== Fam53c (Protein FAM53C) in Mus musculus ==

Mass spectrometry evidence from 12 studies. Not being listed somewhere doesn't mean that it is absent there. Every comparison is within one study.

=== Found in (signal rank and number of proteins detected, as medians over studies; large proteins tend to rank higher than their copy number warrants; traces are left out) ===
• CD8+ T cells | no. 3700 of 7000 (2 studies, 3100 to 4300)

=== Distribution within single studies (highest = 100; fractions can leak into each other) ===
• fractions of 4T1 cells: motile vesicles 100, small extracellular vesicles 72, 2800 g pellet 27, large extracellular vesicles 18, down to blebbisomes 10

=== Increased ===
• MYCi361 vs untreated, both activated — primary B cells from mouse lymph nodes — 2× (n=3)
• anti-CD40 (40 h) vs naive — B cells purified from lymph nodes of adult C57BL/6 mice — 2.8× (n=3)
• CD3/CD28 activation for 24 h vs non-stimulated, empty vector — primary CD4+ T cells from mice transduced with an empty vector — 1.6× (n=4)
• CD3/CD28 activation for 48 h vs non-stimulated, empty vector — primary CD4+ T cells from mice transduced with an empty vector — 1.8× (n=4)
• LPS (24 h) vs untreated, in Kdm5b knockout cells — immortalized adult-derived mouse microglial (IMG) cells — 4.8× (n=3)

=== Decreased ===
• LPS and IL-4 (24 h) vs naive — CD19+ B cells sorted from lymph nodes of adult C57BL/6 mice — 1.6× (n=3)
• anti-CD40 + IL-4 (40 h) vs naive — B cells purified from lymph nodes of adult C57BL/6 mice — 1.8× (n=3)
• anti-IgM (40 h) vs naive — B cells purified from lymph nodes of adult C57BL/6 mice — 4.3× (n=3)
• anti-IgM + anti-CD40 (40 h) vs naive — B cells purified from lymph nodes of adult C57BL/6 mice — 2.1× (n=3)
• anti-IgM + anti-CD40 + IL-4 (40 h) vs naive — B cells purified from lymph nodes of adult C57BL/6 mice — 3.3× (n=3)
• anti-IgM + IL-4 (40 h) vs naive — B cells purified from lymph nodes of adult C57BL/6 mice — 4.2× (n=3)
• Elp3 knockout vs control, both with 50 nM rapamycin — mouse EPP2 pancreatic cancer cells with doxycycline-induced Cas9 — 2× (n=5)
• postnatal day 10 vs day 5 — oocytes isolated from mouse ovaries — 2.2× (n=6)

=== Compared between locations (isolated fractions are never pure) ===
• MoVes vs small EVs — extracellular vesicles from mouse 4T1 breast cancer cells — 1.6× higher (n=3)
• MoVes vs large EVs — extracellular vesicles from mouse 4T1 breast cancer cells — 4.7× higher (n=3)

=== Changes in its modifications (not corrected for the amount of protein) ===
• S122 phosphorylation (Q8BXQ8): day 3 vs day 1 after plating, Erk1 R84H — mouse NIH3T3 cell clones stably expressing human Erk1 — 2.4× lower (n=3)
• S122 phosphorylation (Q8BXQ8): BVD-523 vs no inhibitor, Erk1 R84S, day 3 — mouse NIH3T3 cell clones stably expressing human Erk1 — 2× lower (n=3)
• S162 phosphorylation (Q8BXQ8): chronic insulin vs untreated, both insulin-stimulated — mouse 3T3-L1 adipocytes differentiated in culture — 1.7× higher (n=4)
• S232 phosphorylation (Q8BXQ8): JAK2 V617F vs wild-type JAK2, both untreated — mouse Ba/F3 pro-B cells expressing JAK2 — 1.8× lower (n=4)
• S232 phosphorylation (Q8BXQ8): EPO vs untreated, wild-type JAK2 — mouse Ba/F3 pro-B cells expressing JAK2 — 1.6× lower (n=4)
• S234 phosphorylation (Q8BXQ8): JAK2 V617F vs wild-type JAK2, both untreated — mouse Ba/F3 pro-B cells expressing JAK2 — 1.8× lower (n=4)
• S234 phosphorylation (Q8BXQ8): EPO vs untreated, wild-type JAK2 — mouse Ba/F3 pro-B cells expressing JAK2 — 1.5× lower (n=4)
• S234 phosphorylation (Q8BXQ8): ruxolitinib and EPO vs EPO alone, wild-type JAK2 — mouse Ba/F3 pro-B cells expressing JAK2 — 1.5× higher (n=4)
• S234 phosphorylation (Q8BXQ8): high KCl (56 mM, 5 min) vs low KCl (5.6 mM, 5 min) — cultured hippocampal neurons from mouse embryos (DIV21) — 1.4× lower (n=4)
• S273 phosphorylation (Q8BXQ8): BVD-523 vs no inhibitor, Erk1 R84S, day 3 — mouse NIH3T3 cell clones stably expressing human Erk1 — 2.7× lower (n=3)
• S299 phosphorylation (Q8BXQ8): dexamethasone vs untreated, both unstimulated — mouse 3T3-L1 adipocytes differentiated in culture — 1.5× higher (n=4)